## Pfdn4 – Probable prefoldin subunit 4, Drosophila melanogaster

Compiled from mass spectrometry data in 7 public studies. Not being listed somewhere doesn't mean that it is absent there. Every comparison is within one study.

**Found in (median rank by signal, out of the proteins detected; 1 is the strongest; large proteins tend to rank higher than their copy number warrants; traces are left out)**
- S2R+ cells	rank 1100 of 4200 (1 study)
- prepupa	rank 1600 of 6900 (1 study)
- preblastoderm embryo extract	rank 1000 of 2500 (1 study)
- larva	rank 1600 of 5100 (2 studies, 1200 to 2000)
- testis	rank 2200 of 5700 (1 study)

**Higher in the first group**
- salm knockdown vs wild type, in indirect flight muscles of adult Drosophila melanogaster: 1.8× (n=2)

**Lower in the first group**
- P. entomophila infection (6 h) vs uninfected, in dissected guts of adult male Drosophila melanogaster: 3.7× (n=5)

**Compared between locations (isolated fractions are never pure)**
- jump muscle vs flight muscle, in Drosophila melanogaster: 2.2× higher (n=2)